HTH La-type RNA-binding domain-containing protein (CTHT_0009940) in Chaetomium thermophilum

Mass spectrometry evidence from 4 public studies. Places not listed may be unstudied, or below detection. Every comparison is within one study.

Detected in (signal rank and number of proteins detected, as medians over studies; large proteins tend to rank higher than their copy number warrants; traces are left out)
mycelium — rank 420 of 3700 (1 study)
cultured cells — rank 1000 of 5000 (1 study)

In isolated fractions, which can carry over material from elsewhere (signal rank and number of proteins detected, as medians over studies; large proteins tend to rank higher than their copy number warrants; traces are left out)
cultured cells, high-molecular-weight SEC fractions — rank 540 of 3000 (1 study)

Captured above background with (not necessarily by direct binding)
Naa15 pull-down vs untagged wild-type control, in IgG-Sepharose TAP pull-outs from mycelium of Chaetomium thermophilum: 3.2× (n=3)